Proteins co-purifying with FLAG-tagged ABI1 from human HCT116 colorectal cancer cells

FLAG-tagged ABI1 (Abl interactor 1) was expressed in HCT116 colorectal cancer cells, which carry the oncogenic KRAS G13D mutation. It was pulled down with anti-FLAG beads and compared with anti-FLAG pull-downs from cells given an empty vector. ABI1 is an adaptor in the WAVE regulatory complex, which switches on Arp2/3-driven actin assembly at the cell edge.

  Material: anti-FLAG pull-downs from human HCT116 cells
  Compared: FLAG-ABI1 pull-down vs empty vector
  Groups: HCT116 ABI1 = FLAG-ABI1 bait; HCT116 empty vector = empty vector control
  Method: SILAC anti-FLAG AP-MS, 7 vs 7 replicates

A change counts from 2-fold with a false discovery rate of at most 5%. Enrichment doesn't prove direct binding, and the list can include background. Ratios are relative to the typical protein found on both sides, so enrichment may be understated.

Of 682 proteins tested, 5 were enriched.

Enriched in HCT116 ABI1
gene	protein id	name	fold change	replicates agreeing	q
ABI1	Q8IZP0	Abl interactor 1	20-fold	7/7	4e-08
NHSL1	Q5SYE7	NHS-like protein 1	10-fold	7/7	0.0001
WASF2	Q9Y6W5	Actin-binding protein WASF2	10-fold	3/3	0.0008
CYFIP1	Q7L576	Cytoplasmic FMR1-interacting protein 1	8.9-fold	7/7	1e-07
NCKAP1	Q9Y2A7	Nck-associated protein 1	5.1-fold	7/7	0.0001

Besides the bait, the enriched proteins include WASF2, CYFIP1 and NCKAP1, core subunits of the WAVE regulatory complex, and NHSL1, a known partner of that complex. Together they show that the tagged ABI1 was built into its normal complex.